Proteus mirabilis pgi (Glucose-6-phosphate isomerase) [B4EYR8]

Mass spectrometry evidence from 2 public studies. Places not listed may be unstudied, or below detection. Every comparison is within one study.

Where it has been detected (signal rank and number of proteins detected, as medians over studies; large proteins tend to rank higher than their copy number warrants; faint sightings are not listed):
- cultured cells — no. 150 of 1700 (1 study)
- biofilm (Proteus mirabilis with Escherichia coli) — no. 430 of 5300 (1 study)
- biofilm (Proteus mirabilis with Escherichia coli with Enterococcus faecalis) — no. 490 of 5700 (1 study)
- biofilm (Proteus mirabilis with Enterococcus faecalis) — no. 490 of 5000 (1 study)